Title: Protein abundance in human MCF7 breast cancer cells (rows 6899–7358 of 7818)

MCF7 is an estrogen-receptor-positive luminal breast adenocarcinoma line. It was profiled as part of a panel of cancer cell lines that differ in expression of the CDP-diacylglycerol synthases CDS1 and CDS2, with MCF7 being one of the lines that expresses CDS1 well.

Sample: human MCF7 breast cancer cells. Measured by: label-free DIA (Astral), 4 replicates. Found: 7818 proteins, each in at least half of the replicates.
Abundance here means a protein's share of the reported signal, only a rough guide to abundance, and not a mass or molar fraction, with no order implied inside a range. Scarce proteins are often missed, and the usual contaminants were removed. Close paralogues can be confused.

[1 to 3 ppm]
Gene,Accession,Name
ABHD4,Q8TB40,(Lyso)-N-acylphosphatidylethanolamine lipase
ABITRAM,Q9NX38,Protein Abitram
ABL2,P42684,Tyrosine-protein kinase ABL2
ACAD10,Q6JQN1,Acyl-CoA dehydrogenase family member 10
ACVR1,Q04771,Activin receptor type-1
ADAT1,Q9BUB4,tRNA-specific adenosine deaminase 1
ADAT3,Q96EY9,Probable inactive tRNA-specific adenosine deaminase-like protein 3
ADCY6,O43306,Adenylate cyclase type 6
AGTPBP1,Q9UPW5,Cytosolic carboxypeptidase 1
AIRIM,Q9NX04,AFG2-interacting ribosome maturation factor
ALAS1,P13196,"5-aminolevulinate synthase, non-specific, mitochondrial"
ALKBH3,Q96Q83,Alpha-ketoglutarate-dependent dioxygenase alkB homolog 3
ALMS1,Q8TCU4,Centrosome-associated protein ALMS1
ALS2,Q96Q42,Alsin
AMOTL1,Q8IY63,Angiomotin-like protein 1
ANGEL1,Q9UNK9,Protein angel homolog 1
ANKRD26,Q9UPS8,Ankyrin repeat domain-containing protein 26
AP5S1,Q9NUS5,AP-5 complex subunit sigma-1
APBA3,O96018,Amyloid-beta A4 precursor protein-binding family A member 3
AREL1,O15033,Apoptosis-resistant E3 ubiquitin protein ligase 1
ARHGAP21,Q5T5U3,Rho GTPase-activating protein 21
ARHGAP29,Q52LW3,Rho GTPase-activating protein 29
ARHGAP32,A7KAX9,Rho GTPase-activating protein 32
ARHGEF10L,Q9HCE6,Rho guanine nucleotide exchange factor 10-like protein
ARHGEF26,Q96DR7,Rho guanine nucleotide exchange factor 26
ARHGEF35,A5YM69,Rho guanine nucleotide exchange factor 35
ARMC5,Q96C12,Armadillo repeat-containing protein 5
ARMCX5,Q6P1M9,Armadillo repeat-containing X-linked protein 5
ARSB,P15848,Arylsulfatase B
ASB1,Q9Y576,Ankyrin repeat and SOCS box protein 1
ASNSD1,Q9NWL6,Asparagine synthetase domain-containing protein 1
ATAD5,Q96QE3,ATPase family AAA domain-containing protein 5
ATF6,P18850,Cyclic AMP-dependent transcription factor ATF-6 alpha
ATF6B,Q99941,Cyclic AMP-dependent transcription factor ATF-6 beta
ATP11B,Q9Y2G3,Phospholipid-transporting ATPase IF
AZI2,Q9H6S1,5-azacytidine-induced protein 2
BAHD1,Q8TBE0,Bromo adjacent homology domain-containing 1 protein
BANP,Q8N9N5,Protein BANP
BARD1,Q99728,BRCA1-associated RING domain protein 1
BBC3,Q9BXH1,"Bcl-2-binding component 3, isoforms 1/2"
BCL3,P20749,B-cell lymphoma 3 protein
BCL7B,Q9BQE9,B-cell CLL/lymphoma 7 protein family member B
BICRA,Q9NZM4,BRD4-interacting chromatin-remodeling complex-associated protein
BMP2K,Q9NSY1,BMP-2-inducible protein kinase
BRK1,Q8WUW1,Protein BRICK1
BTBD1,Q9H0C5,BTB/POZ domain-containing protein 1
BTBD2,Q9BX70,BTB/POZ domain-containing protein 2
BTBD7,Q9P203,BTB/POZ domain-containing protein 7
BTD,P43251,Biotinidase
C19orf25,Q9UFG5,UPF0449 protein C19orf25
C2CD2,Q9Y426,C2 domain-containing protein 2
C2orf68,Q2NKX9,UPF0561 protein C2orf68
C6orf120,Q7Z4R8,UPF0669 protein C6orf120
CABLES2,Q9BTV7,CDK5 and ABL1 enzyme substrate 2
CACNB3,P54284,Voltage-dependent L-type calcium channel subunit beta-3
CADPS2,Q86UW7,Calcium-dependent secretion activator 2
CALCOCO1,Q9P1Z2,Calcium-binding and coiled-coil domain-containing protein 1
CALHM2,Q9HA72,Calcium homeostasis modulator protein 2
CAMKMT,Q7Z624,Calmodulin-lysine N-methyltransferase
CAPN15,O75808,Calpain-15
CBLB,Q13191,E3 ubiquitin-protein ligase CBL-B
CCDC167,Q9P0B6,Coiled-coil domain-containing protein 167
CCDC32,Q9BV29,Coiled-coil domain-containing protein 32
CCDC71,Q8IV32,Coiled-coil domain-containing protein 71
CCDC85B,Q15834,Coiled-coil domain-containing protein 85B
CCDC90B,Q9GZT6,"Coiled-coil domain-containing protein 90B, mitochondrial"
CCN1,O00622,CCN family member 1
CDCA3,Q99618,Cell division cycle-associated protein 3
CDH3,P22223,Cadherin-3
CDIN1,Q9Y2V0,CDAN1-interacting nuclease 1
CEBPZOS,A8MTT3,Protein CEBPZOS
CENPN,Q96H22,Centromere protein N
CENPT,Q96BT3,Centromere protein T
CEP192,Q8TEP8,Centrosomal protein of 192 kDa
CERS1,P27544,Ceramide synthase 1
CHD9,Q3L8U1,Chromodomain-helicase-DNA-binding protein 9
CHPF,Q8IZ52,Chondroitin sulfate synthase 2
CLK2,P49760,Dual specificity protein kinase CLK2
CLSTN1,O94985,Calsyntenin-1
CMC1,Q7Z7K0,COX assembly mitochondrial protein homolog
CNKSR1,Q969H4,Connector enhancer of kinase suppressor of ras 1
COPRS,Q9NQ92,Coordinator of PRMT5 and differentiation stimulator
CPEB4,Q17RY0,Cytoplasmic polyadenylation element-binding protein 4
CTC1,Q2NKJ3,CST complex subunit CTC1
CTDNEP1,O95476,CTD nuclear envelope phosphatase 1
CTDSP1,Q9GZU7,Carboxy-terminal domain RNA polymerase II polypeptide A small phosphatase 1
CYP2J2,P51589,Cytochrome P450 2J2
DCAF10,Q5QP82,DDB1- and CUL4-associated factor 10
DDX11/DDX11L8,Q96FC9,ATP-dependent DNA helicase DDX11
DENND11,A4D1U4,DENN domain-containing protein 11
DEPDC5,O75140,GATOR1 complex protein DEPDC5
DEPTOR,Q8TB45,DEP domain-containing mTOR-interacting protein
DHDDS,Q86SQ9,Dehydrodolichyl diphosphate synthase complex subunit DHDDS
DIP2C,Q9Y2E4,Disco-interacting protein 2 homolog C
DLX3,O60479,Homeobox protein DLX-3
DNAJA4,Q8WW22,DnaJ homolog subfamily A member 4
DNAJC12,Q9UKB3,DnaJ homolog subfamily C member 12
DNAJC25,Q9H1X3,DnaJ homolog subfamily C member 25
DNMT3B,Q9UBC3,DNA (cytosine-5)-methyltransferase 3B
DPH7,Q9BTV6,Diphthine methyltransferase
DPYSL4,O14531,Dihydropyrimidinase-related protein 4
DSTYK,Q6XUX3,Dual serine/threonine and tyrosine protein kinase
DTL,Q9NZJ0,Denticleless protein homolog
DVL1/DVL1P1,O14640,Segment polarity protein dishevelled homolog DVL-1
DXO,O77932,Decapping and exoribonuclease protein
E4F1,Q66K89,Transcription factor E4F1
EEF2KMT,Q96G04,Protein-lysine N-methyltransferase EEF2KMT
ELF4,Q99607,ETS-related transcription factor Elf-4
ENDOV,Q8N8Q3,Endonuclease V
EPB41L4B,Q9H329,Band 4.1-like protein 4B
EPHB1/EPHB3/EPHA8,P54762,Ephrin type-B receptor 1
ERICH1,Q86X53,Glutamate-rich protein 1
ETV6,P41212,Transcription factor ETV6
FAM117B,Q6P1L5,Protein FAM117B
FAM169A,Q9Y6X4,Soluble lamin-associated protein of 75 kDa
FAM210B,Q96KR6,"Protein FAM210B, mitochondrial"
FAM219B,Q5XKK7,Protein FAM219B
FAM76B,Q5HYJ3,Protein FAM76B
FANCB,Q8NB91,Fanconi anemia group B protein
FANCG,O15287,Fanconi anemia group G protein
FAS,P25445,Tumor necrosis factor receptor superfamily member 6
FASTKD3,Q14CZ7,"FAST kinase domain-containing protein 3, mitochondrial"
FBXO4,Q9UKT5,F-box only protein 4
FBXO44,Q9H4M3,F-box only protein 44
FBXW2,Q9UKT8,F-box/WD repeat-containing protein 2
FBXW4,P57775,F-box/WD repeat-containing protein 4
FEZ2,Q9UHY8,Fasciculation and elongation protein zeta-2
FGD3,Q5JSP0,"FYVE, RhoGEF and PH domain-containing protein 3"
FHIP1B,Q8N612,FHF complex subunit HOOK-interacting protein 1B
FHIP2B,Q86V87,FHF complex subunit HOOK-interacting protein 2B
FOXJ2,Q9P0K8,Forkhead box protein J2
FRMD5,Q7Z6J6,FERM domain-containing protein 5
FRMD6,Q96NE9,FERM domain-containing protein 6
FXN,Q16595,"Frataxin, mitochondrial"
G6PC3,Q9BUM1,Glucose-6-phosphatase 3
GAB2,Q9UQC2,GRB2-associated-binding protein 2
GABPB2,Q8TAK5,GA-binding protein subunit beta-2
GALT,P07902,Galactose-1-phosphate uridylyltransferase
GAS2L3,Q86XJ1,GAS2-like protein 3
GDF15,Q99988,Growth/differentiation factor 15
GFOD2,Q3B7J2,Glucose-fructose oxidoreductase domain-containing protein 2
GGNBP2,Q9H3C7,Gametogenetin-binding protein 2
GLB1L2,Q8IW92,Beta-galactosidase-1-like protein 2
GLDC,P23378,"Glycine dehydrogenase (decarboxylating), mitochondrial"
GPBP1L1,Q9HC44,Vasculin-like protein 1
GPC6,Q9Y625,Glypican-6
GPR180,Q86V85,Integral membrane protein GPR180
GRAMD2B,Q96HH9,GRAM domain-containing protein 2B
GRHL1,Q9NZI5,Grainyhead-like protein 1 homolog
GRHL3,Q8TE85,Grainyhead-like protein 3 homolog
GRTP1,Q5TC63,Growth hormone-regulated TBC protein 1
GTF3C6,Q969F1,General transcription factor 3C polypeptide 6
GTPBP8,Q8N3Z3,GTP-binding protein 8
HACD1,B0YJ81,Very-long-chain (3R)-3-hydroxyacyl-CoA dehydratase 1
HASPIN,Q8TF76,Serine/threonine-protein kinase haspin
HCFC2,Q9Y5Z7,Host cell factor 2
HDAC10,Q969S8,Polyamine deacetylase HDAC10
HENMT1,Q5T8I9,Small RNA 2'-O-methyltransferase
HERPUD1,Q15011,Homocysteine-responsive endoplasmic reticulum-resident ubiquitin-like domain member 1 protein
HGFAC,Q04756,Hepatocyte growth factor activator serine protease
HTRA1,Q92743,Serine protease HTRA1
HYCC2,Q8IXS8,Hyccin 2
ICAM1,P05362,Intercellular adhesion molecule 1
ICE1,Q9Y2F5,Little elongation complex subunit 1
IER3IP1,Q9Y5U9,Immediate early response 3-interacting protein 1
IFT57,Q9NWB7,Intraflagellar transport protein 57 homolog
ING2,Q9H160,Inhibitor of growth protein 2
ING3,Q9NXR8,Inhibitor of growth protein 3
ING5,Q8WYH8,Inhibitor of growth protein 5
INIP,Q9NRY2,SOSS complex subunit C
INO80B,Q9C086,INO80 complex subunit B
INPP1,P49441,Inositol polyphosphate 1-phosphatase
INSR,P06213,Insulin receptor
IPP,Q9Y573,Actin-binding protein IPP
IPPK,Q9H8X2,Inositol-pentakisphosphate 2-kinase
IRF9,Q00978,Interferon regulatory factor 9
ITPKC,Q96DU7,Inositol-trisphosphate 3-kinase C
JAK2,O60674,Tyrosine-protein kinase JAK2
KANSL1,Q7Z3B3,KAT8 regulatory NSL complex subunit 1
KAT6B,Q8WYB5,Histone acetyltransferase KAT6B
KDM4B,O94953,Lysine-specific demethylase 4B
KDM6A,O15550,Lysine-specific demethylase 6A
KDM8,Q8N371,Bifunctional peptidase and arginyl-hydroxylase JMJD5
KIAA0513,O60268,Uncharacterized protein KIAA0513
KIAA1217,Q5T5P2,Sickle tail protein homolog
KLHDC10,Q6PID8,Kelch domain-containing protein 10
KMT5A,Q9NQR1,N-lysine methyltransferase KMT5A
KYAT1,Q16773,Kynurenine--oxoglutarate transaminase 1
LATS2,Q9NRM7,Serine/threonine-protein kinase LATS2
LIMK1,P53667,LIM domain kinase 1
LIN37,Q96GY3,Protein lin-37 homolog
LMBR1,Q8WVP7,Limb region 1 protein homolog
LPGAT1,Q92604,Acyl-CoA:lysophosphatidylglycerol acyltransferase 1
LPIN2,Q92539,Phosphatidate phosphatase LPIN2
LRR1,Q96L50,Leucine-rich repeat protein 1
LRRC14,Q15048,Leucine-rich repeat-containing protein 14
LSM11,P83369,U7 snRNA-associated Sm-like protein LSm11
LTO1,Q8WV07,Protein LTO1 homolog
LZTR1,Q8N653,Leucine-zipper-like transcriptional regulator 1
MAGI3,Q5TCQ9,"Membrane-associated guanylate kinase, WW and PDZ domain-containing protein 3"
MAP3K1,Q13233,Mitogen-activated protein kinase kinase kinase 1
MAP3K11,Q16584,Mitogen-activated protein kinase kinase kinase 11
MAP3K3,Q99759,Mitogen-activated protein kinase kinase kinase 3
MAPK13,O15264,Mitogen-activated protein kinase 13
MAST3,O60307,Microtubule-associated serine/threonine-protein kinase 3
MBD1,Q9UIS9,Methyl-CpG-binding domain protein 1
MBD6,Q96DN6,Methyl-CpG-binding domain protein 6
MBTPS2,O43462,Membrane-bound transcription factor site-2 protease
MCC,P23508,Colorectal mutant cancer protein
MDK,P21741,Midkine
MED26,O95402,Mediator of RNA polymerase II transcription subunit 26
MED7,O43513,Mediator of RNA polymerase II transcription subunit 7
MEF2D,Q14814,Myocyte-specific enhancer factor 2D
MELK,Q14680,Maternal embryonic leucine zipper kinase
METTL21A,Q8WXB1,Protein N-lysine methyltransferase METTL21A
MEX3B,Q6ZN04,RNA-binding protein MEX3B
MFGE8,Q08431,Lactadherin
MFSD8,Q8NHS3,Major facilitator superfamily domain-containing protein 8
MFSD9,Q8NBP5,Major facilitator superfamily domain-containing protein 9
MICAL2,O94851,[F-actin]-monooxygenase MICAL2
MIGA2,Q7L4E1,Mitoguardin 2
MIS12,Q9H081,Protein MIS12 homolog
MITD1,Q8WV92,MIT domain-containing protein 1
MLLT10,P55197,Protein AF-10
MLXIP,Q9HAP2,MLX-interacting protein
MME,P08473,Neprilysin
MOSPD1,Q9UJG1,Motile sperm domain-containing protein 1
MPZL2,O60487,Myelin protein zero-like protein 2
MRC2,Q9UBG0,C-type mannose receptor 2
MRFAP1L2,B2RBV5,MORF4 family associated protein 1 like 2
MSL2,Q9HCI7,E3 ubiquitin-protein ligase MSL2
MT-ND1,P03886,NADH-ubiquinone oxidoreductase chain 1
MTERF1,Q99551,"Transcription termination factor 1, mitochondrial"
MTF1,Q14872,Metal regulatory transcription factor 1
MTG2,Q9H4K7,Mitochondrial ribosome-associated GTPase 2
MUS81,Q96NY9,Structure-specific endonuclease subunit MUS81
MUTYH,Q9UIF7,Adenine DNA glycosylase
MVB12B,Q9H7P6,Multivesicular body subunit 12B
N4BP2,Q86UW6,NEDD4-binding protein 2
NBR1,Q14596,Next to BRCA1 gene 1 protein
NCOA4,Q13772,Nuclear receptor coactivator 4
NDFIP2,Q9NV92,NEDD4 family-interacting protein 2
NECTIN4,Q96NY8,Nectin-4
NEDD9,Q14511,Enhancer of filamentation 1
NEK1,Q96PY6,Serine/threonine-protein kinase Nek1
NEO1,Q92859,Neogenin
NFATC3,Q12968,"Nuclear factor of activated T-cells, cytoplasmic 3"
NLRX1,Q86UT6,NLR family member X1
NOTCH1,P46531,Neurogenic locus notch homolog protein 1
NR1H2,P55055,Oxysterols receptor LXR-beta
OFD1,O75665,Centriole and centriolar satellite protein OFD1
OGDHL,Q9ULD0,"2-oxoglutarate dehydrogenase-like, mitochondrial"
OIP5,O43482,Protein Mis18-beta
OTULINL,Q9NUU6,Inactive ubiquitin thioesterase OTULINL
PALM3,A6NDB9,Paralemmin-3
PANK1,Q8TE04,Pantothenate kinase 1
PAQR4,Q8N4S7,Progestin and adipoQ receptor family member 4
PBX2,P40425,Pre-B-cell leukemia transcription factor 2
PCDHGA1/PCDHGB6/PCDHGC3/…,Q9Y5H4,Protocadherin gamma-A1
PDXK,O00764,Pyridoxal kinase
PDZK1,Q5T2W1,Na(+)/H(+) exchange regulatory cofactor NHE-RF3
PEAK1,Q9H792,Inactive tyrosine-protein kinase PEAK1
PFKFB4,Q16877,"6-phosphofructo-2-kinase/fructose-2,6-bisphosphatase 4"
PGR,P06401,Progesterone receptor
PHETA1,Q8N4B1,Sesquipedalian-1
PHF21A,Q96BD5,PHD finger protein 21A
PHLDB3,Q6NSJ2,Pleckstrin homology-like domain family B member 3
PIBF1,Q8WXW3,Progesterone-induced-blocking factor 1
PIGA,P37287,Phosphatidylinositol N-acetylglucosaminyltransferase subunit A
PIGB,Q92521,"GPI alpha-1,2-mannosyltransferase 3"
PIGH,Q14442,Phosphatidylinositol N-acetylglucosaminyltransferase subunit H
PIK3R3,Q92569,Phosphatidylinositol 3-kinase regulatory subunit gamma
PJA2,O43164,E3 ubiquitin-protein ligase Praja-2
PKD2,Q13563,Polycystin-2
PKNOX1,P55347,Homeobox protein PKNOX1
PLD2,O14939,Phospholipase D2
PLEKHB2,Q96CS7,Pleckstrin homology domain-containing family B member 2
PLPP1,O14494,Phospholipid phosphatase 1
PNPLA2,Q96AD5,Patatin-like phospholipase domain-containing protein 2
PNPLA4,P41247,Patatin-like phospholipase domain-containing protein 4
POC1A,Q8NBT0,POC1 centriolar protein homolog A
POLD4,Q9HCU8,DNA polymerase delta subunit 4
POLR2J3/POLR2J/POLR2J2,Q9H1A7,DNA-directed RNA polymerase II subunit RPB11-b2
POLR3H,Q9Y535,DNA-directed RNA polymerase III subunit RPC8
POMP,Q9Y244,Proteasome maturation protein
PPP1R35,Q8TAP8,Protein phosphatase 1 regulatory subunit 35
PPTC7,Q8NI37,Protein phosphatase PTC7 homolog
PRAG1,Q86YV5,Inactive tyrosine-protein kinase PRAG1
PSD4,Q8NDX1,PH and SEC7 domain-containing protein 4
PTK6,Q13882,Protein-tyrosine kinase 6
PTOV1,Q86YD1,Prostate tumor-overexpressed gene 1 protein
PTPRE,P23469,Receptor-type tyrosine-protein phosphatase epsilon
PTPRS,Q13332,Receptor-type tyrosine-protein phosphatase S
PUS3,Q9BZE2,tRNA pseudouridine(38/39) synthase
PUS7L,Q9H0K6,Pseudouridylate synthase PUS7L
R3HCC1,Q9Y3T6,R3H and coiled-coil domain-containing protein 1
RAB40C,Q96S21,Ras-related protein Rab-40C
RABL2A/RABL2B,Q9UBK7,Rab-like protein 2A
RAD51,Q06609,DNA repair protein RAD51 homolog 1
RAD54L2,Q9Y4B4,Helicase ARIP4
RASA4/RASA4B,O43374,Ras GTPase-activating protein 4
RASAL2,Q9UJF2,Ras GTPase-activating protein nGAP
RBL2,Q08999,Retinoblastoma-like protein 2
RCHY1,Q96PM5,RING finger and CHY zinc finger domain-containing protein 1
RERG,Q96A58,Ras-related and estrogen-regulated growth inhibitor
RFFL,Q8WZ73,E3 ubiquitin-protein ligase rififylin
RFWD3,Q6PCD5,E3 ubiquitin-protein ligase RFWD3
RFX7,Q2KHR2,DNA-binding protein RFX7
RGP1,Q92546,RAB6A-GEF complex partner protein 2
RGPD8/RGPD5,O14715,RANBP2-like and GRIP domain-containing protein 8
RGS12,O14924,Regulator of G-protein signaling 12
RHBDD3,Q9Y3P4,Rhomboid domain-containing protein 3
RHBDF1,Q96CC6,Inactive rhomboid protein 1
RHBDF2,Q6PJF5,Inactive rhomboid protein 2
RIC1,Q4ADV7,Guanine nucleotide exchange factor subunit RIC1
RLIM,Q9NVW2,E3 ubiquitin-protein ligase RLIM
RMDN2,Q96LZ7,Regulator of microtubule dynamics protein 2
RNF167,Q9H6Y7,E3 ubiquitin-protein ligase RNF167
RNF168,Q8IYW5,E3 ubiquitin-protein ligase RNF168
RRAGA,Q7L523,Ras-related GTP-binding protein A
RTEL1,Q9NZ71,Regulator of telomere elongation helicase 1
RYBP,Q8N488,RING1 and YY1-binding protein
SECISBP2,Q96T21,Selenocysteine insertion sequence-binding protein 2
SECISBP2L,Q93073,Selenocysteine insertion sequence-binding protein 2-like
SEMA4B,Q9NPR2,Semaphorin-4B
SENP1,Q9P0U3,Sentrin-specific protease 1
SENP2,Q9HC62,Sentrin-specific protease 2
SENP6,Q9GZR1,Sentrin-specific protease 6
SENP7,Q9BQF6,Sentrin-specific protease 7
SERGEF,Q9UGK8,Secretion-regulating guanine nucleotide exchange factor
SGO2,Q562F6,Shugoshin 2
SH3D19,Q5HYK7,SH3 domain-containing protein 19
SHB,Q15464,SH2 domain-containing adapter protein B
SIAH2,O43255,E3 ubiquitin-protein ligase SIAH2
SIKE1,Q9BRV8,Suppressor of IKBKE 1
SINHCAF,Q9NP50,SIN3-HDAC complex-associated factor
SKA2,Q8WVK7,Spindle and kinetochore-associated protein 2
SLC19A2,O60779,Thiamine transporter 1
SLC20A2,Q08357,Sodium-dependent phosphate transporter 2
SLC22A8,Q8TCC7,Organic anion transporter 3
SLC25A14,O95258,Brain mitochondrial carrier protein 1
SLC25A51/SLC25A52,Q9H1U9,Mitochondrial nicotinamide adenine dinucleotide transporter SLC25A51
SLC27A1,Q6PCB7,Long-chain fatty acid transport protein 1
SLC29A3,Q9BZD2,Equilibrative nucleoside transporter 3
SLC35E1,Q96K37,Solute carrier family 35 member E1
SLC41A1,Q8IVJ1,Solute carrier family 41 member 1
SLC5A3,P53794,Sodium/myo-inositol cotransporter
SLCO4A1,Q96BD0,Solute carrier organic anion transporter family member 4A1
SLF2,Q8IX21,SMC5-SMC6 complex localization factor protein 2
SMCR8,Q8TEV9,Guanine nucleotide exchange protein SMCR8
SMIM8,Q96KF7,Small integral membrane protein 8
SMPD1,P17405,Sphingomyelin phosphodiesterase
SMUG1,Q53HV7,Single-strand selective monofunctional uracil DNA glycosylase
SNAP47,Q5SQN1,Synaptosomal-associated protein 47
SNAPC4,Q5SXM2,snRNA-activating protein complex subunit 4
SNX16,P57768,Sorting nexin-16
SOCS2,O14508,Suppressor of cytokine signaling 2
SOS2,Q07890,Son of sevenless homolog 2
SOX13,Q9UN79,Transcription factor SOX-13
SPATA13,Q96N96,Spermatogenesis-associated protein 13
SPATA2,Q9UM82,Spermatogenesis-associated protein 2
SPPL2B,Q8TCT7,Signal peptide peptidase-like 2B
SREBF1,P36956,Sterol regulatory element-binding protein 1
SSBP4,Q9BWG4,Single-stranded DNA-binding protein 4
ST3GAL5,Q9UNP4,"Lactosylceramide alpha-2,3-sialyltransferase"
STK17A,Q9UEE5,Serine/threonine-protein kinase 17A
STK35,Q8TDR2,Serine/threonine-protein kinase 35
STN1,Q9H668,CST complex subunit STN1
SUPT20H,Q8NEM7,Transcription factor SPT20 homolog
SUPT7L,O94864,STAGA complex 65 subunit gamma
SUV39H1,O43463,Histone-lysine N-methyltransferase SUV39H1
SYNGR3,O43761,Synaptogyrin-3
SYT10,Q6XYQ8,Synaptotagmin-10
SZT2,Q5T011,KICSTOR complex protein SZT2
TAB3,Q8N5C8,TGF-beta-activated kinase 1 and MAP3K7-binding protein 3
TADA2B,Q86TJ2,Transcriptional adapter 2-beta
TARBP1,Q13395,tRNA (guanosine(18)-2'-O)-methyltransferase TARBP1
TBC1D16,Q8TBP0,TBC1 domain family member 16
TBC1D32,Q96NH3,Protein broad-minded
TBC1D7,Q9P0N9,TBC1 domain family member 7
TBC1D8,O95759,TBC1 domain family member 8
TCAF2,A6NFQ2,TRPM8 channel-associated factor 2
TEDC1,Q86SX3,Tubulin epsilon and delta complex protein 1
TEDC2,Q7L2K0,Tubulin epsilon and delta complex protein 2
TENT2,Q6PIY7,Poly(A) RNA polymerase GLD2
TEPSIN,Q96N21,AP-4 complex accessory subunit Tepsin
TFE3,P19532,Transcription factor E3
TGFB2,P61812,Transforming growth factor beta-2 proprotein
TGFBR1,P36897,TGF-beta receptor type-1
THAP4,Q8WY91,Peroxynitrite isomerase THAP4
TIMM8B,Q9Y5J9,Mitochondrial import inner membrane translocase subunit Tim8 B
TIMM9,Q9Y5J7,Mitochondrial import inner membrane translocase subunit Tim9
TLCD3A,Q8TBR7,TLC domain-containing protein 3A
TMCO3,Q6UWJ1,Transmembrane and coiled-coil domain-containing protein 3
TMEM184A,Q6ZMB5,Transmembrane protein 184A
TMT1A,Q9H8H3,Thiol S-methyltransferase TMT1A
TNFRSF10A,O00220,Tumor necrosis factor receptor superfamily member 10A
TNRC6B,Q9UPQ9,Trinucleotide repeat-containing gene 6B protein
TNRC6C,Q9HCJ0,Trinucleotide repeat-containing gene 6C protein
TRAF3IP1,Q8TDR0,TRAF3-interacting protein 1
TRAF5,O00463,TNF receptor-associated factor 5
TRIM13,O60858,E3 ubiquitin-protein ligase TRIM13
TRIM44,Q96DX7,Tripartite motif-containing protein 44
TROAP,Q12815,Tastin
TSPYL4,Q9UJ04,Testis-specific Y-encoded-like protein 4
TSTD2,Q5T7W7,Thiosulfate sulfurtransferase/rhodanese-like domain-containing protein 2
TTC12,Q9H892,Tetratricopeptide repeat protein 12
TTC14,Q96N46,Tetratricopeptide repeat protein 14
TTC21B,Q7Z4L5,Tetratricopeptide repeat protein 21B
TTC7B,Q86TV6,Tetratricopeptide repeat protein 7B
TTYH3,Q9C0H2,Protein tweety homolog 3
TWNK,Q96RR1,Twinkle mtDNA helicase
TWSG1,Q9GZX9,Twisted gastrulation protein homolog 1
TXNDC11,Q6PKC3,Thioredoxin domain-containing protein 11
TXNDC15,Q96J42,Thioredoxin domain-containing protein 15
UBE2C,O00762,Ubiquitin-conjugating enzyme E2 C
UBXN8,O00124,UBX domain-containing protein 8
UPF3A,Q9H1J1,Regulator of nonsense transcripts 3A
UPRT,Q96BW1,Uracil phosphoribosyltransferase homolog
USF1,P22415,Upstream stimulatory factor 1
USP20,Q9Y2K6,Ubiquitin carboxyl-terminal hydrolase 20
USP28,Q96RU2,Ubiquitin carboxyl-terminal hydrolase 28
USP37,Q86T82,Ubiquitin carboxyl-terminal hydrolase 37
USP38,Q8NB14,Ubiquitin carboxyl-terminal hydrolase 38
USP42,Q9H9J4,Ubiquitin carboxyl-terminal hydrolase 42
VPS13B,Q7Z7G8,Intermembrane lipid transfer protein VPS13B
VPS54,Q9P1Q0,Vacuolar protein sorting-associated protein 54
VRK3,Q8IV63,Serine/threonine-protein kinase VRK3
WASF3,Q9UPY6,Actin-binding protein WASF3
WDR25,Q64LD2,WD repeat-containing protein 25
WRN,Q14191,Bifunctional 3'-5' exonuclease/ATP-dependent helicase WRN
WWTR1,Q9GZV5,WW domain-containing transcription regulator protein 1
XPA,P23025,DNA repair protein complementing XP-A cells
YAE1,Q9NRH1,Protein YAE1 homolog
YIPF6,Q96EC8,Protein YIPF6
ZBED1,O96006,E3 SUMO-protein ligase ZBED1
ZBTB14,O43829,Zinc finger and BTB domain-containing protein 14
ZBTB40,Q9NUA8,Zinc finger and BTB domain-containing protein 40
ZCCHC4,Q9H5U6,rRNA N(6)-adenosine-methyltransferase ZCCHC4
ZDHHC14,Q8IZN3,Palmitoyltransferase ZDHHC14
ZDHHC18,Q9NUE0,Palmitoyltransferase ZDHHC18
ZDHHC24,Q6UX98,Probable palmitoyltransferase ZDHHC24
ZDHHC3,Q9NYG2,Palmitoyltransferase ZDHHC3
ZFHX3,Q15911,Zinc finger homeobox protein 3
ZFP2,Q6ZN57,Zinc finger protein ZFP2
ZNF114,Q8NC26,Zinc finger protein 114
ZNF121,P58317,Zinc finger protein 121
ZNF146,Q15072,Zinc finger protein OZF
ZNF219,Q9P2Y4,Zinc finger protein 219
ZNF277,Q9NRM2,Zinc finger protein 277
ZNF292,O60281,Zinc finger protein 292
ZNF3,P17036,Zinc finger protein 3
ZNF324,O75467,Zinc finger protein 324A
ZNF362,Q5T0B9,Zinc finger protein 362
ZNF410,Q86VK4,Zinc finger protein 410
ZNF618,Q5T7W0,Zinc finger protein 618
ZNF672,Q499Z4,Zinc finger protein 672
ZNF770,Q6IQ21,Zinc finger protein 770
ZNF8,P17098,Zinc finger protein 8
ZXDC,Q2QGD7,Zinc finger protein ZXDC